# Danio rerio srsf7a, Serine and arginine-rich-splicing factor 7a

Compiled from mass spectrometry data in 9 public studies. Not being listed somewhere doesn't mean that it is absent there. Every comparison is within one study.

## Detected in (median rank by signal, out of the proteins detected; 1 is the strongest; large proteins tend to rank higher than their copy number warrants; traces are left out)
- endothelial cells — rank 340 of 2000 (1 study)
- PAC2 cells — rank 940 of 6400 (1 study)
- liver — rank 1100 of 5200 (1 study)
- larva — rank 960 of 3700 (2 studies, 640 to 1300)
- larval trunk — rank 1500 of 5700 (1 study)
- eye — rank 1100 of 2700 (1 study)
- sperm — rank 2200 of 4700 (1 study)
- ventricle — rank 2600 of 5000 (1 study)
- atrium — rank 2700 of 5300 (1 study)